**Arabidopsis thaliana SK2 Shikimate kinase 2, chloroplastic [Q8GY88]**

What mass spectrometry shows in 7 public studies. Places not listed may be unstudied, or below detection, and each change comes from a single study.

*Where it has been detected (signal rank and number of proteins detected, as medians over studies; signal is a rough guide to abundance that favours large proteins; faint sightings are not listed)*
- whole plant [no. 4100 of 8500 (2 studies, 4000 to 4200)]

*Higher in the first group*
- seedlings of Arabidopsis thaliana Col-0; clpc1 mutant vs wild type: 2.3× (n=3)
- whole seedlings of Arabidopsis thaliana Col-0 grown 3 days in the dark; 72 h white light vs 0 h (etiolated): 4.7× (n=3)
- whole seedlings of Arabidopsis thaliana Col-0 grown 3 days in the dark; 96 h white light vs 0 h (etiolated): 3.8× (n=3)

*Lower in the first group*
- leaves of 28-day-old Arabidopsis thaliana plants; pNHP1 line vs wild type: 2.3× (n=3)
- leaves of 28-day-old Arabidopsis thaliana plants; pNHP2 line vs wild type: 2.5× (n=3)
- 15-day-old Arabidopsis thaliana Col-0 seedlings grown on MS agar with 1% sucrose; cycloheximide (24 h) vs no cycloheximide (24 h), wild type: 2.1× (n=5)
- Arabidopsis thaliana Col-0 plants; carbon starvation vs control with carbon: 2.2× (n=4)
- Arabidopsis thaliana plants; carbon starvation vs control with carbon, in atg5 knockout: quantified only in atg5 control (n=4)
- Arabidopsis thaliana plants; carbon starvation vs control with carbon, in atg7 knockout: 2.5× (n=4)
- Arabidopsis thaliana plants; carbon starvation vs control with carbon, in atg8 nine-gene mutant: quantified only in atg8 control (n=4)

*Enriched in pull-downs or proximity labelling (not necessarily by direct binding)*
- click-enriched newly synthesized proteins from Arabidopsis thaliana seedlings; AHA-labelled click enrichment vs no-AHA control: 3.3× (n=4)